== Glycine max LOC100790356 Heat shock 70 kDa protein ==

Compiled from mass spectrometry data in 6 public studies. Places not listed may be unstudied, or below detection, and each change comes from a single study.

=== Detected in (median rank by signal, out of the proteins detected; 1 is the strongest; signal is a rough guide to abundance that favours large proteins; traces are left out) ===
* alternative protein food [#85 of 4300 (1 study)]
* seed [#110 of 3500 (1 study)]
* miso (microbial community with Glycine max) [#100 of 1200 (1 study)]
* tempeh (microbial community with Glycine max) [#99 of 1100 (1 study)]
* radicle [#210 of 3100 (1 study)]
* tofu [#200 of 1300 (1 study)]
* root [#1800 of 5500 (1 study)]

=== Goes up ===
* Tetranychus urticae infestation (21 days) vs not infested [leaves of soybean plants (Glycine max)]: 3.4x (n=3)